# APOH Apolipoprotein H in Gallus gallus [A0A1D5PNU2]

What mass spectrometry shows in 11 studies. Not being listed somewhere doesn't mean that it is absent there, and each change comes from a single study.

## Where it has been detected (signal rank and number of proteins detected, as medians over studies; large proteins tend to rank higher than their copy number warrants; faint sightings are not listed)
* blood plasma	#25 of 410 (2 studies, 23 to 27)
* egg yolk	#19 of 58 (1 study)
* liver	#750 of 5300 (1 study)
* breast muscle	#540 of 840 (2 studies, 220 to 850)
* bursa of Fabricius (Gallus gallus with Reticuloendotheliosis virus)	#1800 of 5600 (1 study)
* brain	#3900 of 6300 (1 study)

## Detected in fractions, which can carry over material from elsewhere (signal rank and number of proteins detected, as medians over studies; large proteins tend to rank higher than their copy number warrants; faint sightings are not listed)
* egg yolk, extracellular vesicles	#19 of 290 (2 studies, 18 to 20)

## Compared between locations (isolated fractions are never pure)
* Gallus gallus embryo cells | migrasomes (collagen) vs cell body | 3.8-fold higher (n=3)
* Gallus gallus embryo cells | migrasomes (trypsin) vs cell body | 2.8-fold higher (n=2)